**BT_0486, Altronate hydrolase in Bacteroides thetaiotaomicron**

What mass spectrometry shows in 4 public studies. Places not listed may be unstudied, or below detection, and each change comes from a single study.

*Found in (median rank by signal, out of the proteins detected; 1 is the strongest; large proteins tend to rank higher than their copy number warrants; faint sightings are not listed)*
- cultured cells (Bacteroides thetaiotaomicron with Agathobacter rectalis)  rank 1000 of 2000 (1 study)
- cultured cells  rank 1200 of 1900 (4 studies, 720 to 1400)

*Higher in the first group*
- mucin vs glucose as sole carbon source [Bacteroides thetaiotaomicron VPI-5482 cultures in minimal medium]: 2.6-fold (n=3)
- soy protein vs glucose as sole carbon source [Bacteroides thetaiotaomicron VPI-5482 cultures in minimal medium]: 1.9-fold (n=3)
- BT1221 (G6PDH) deletion vs wild type [whole cells of Bacteroides thetaiotaomicron VPI-5482]: 2-fold (n=6)
- rokA (glucokinase) deletion vs wild type [whole cells of Bacteroides thetaiotaomicron VPI-5482]: 2-fold (n=5)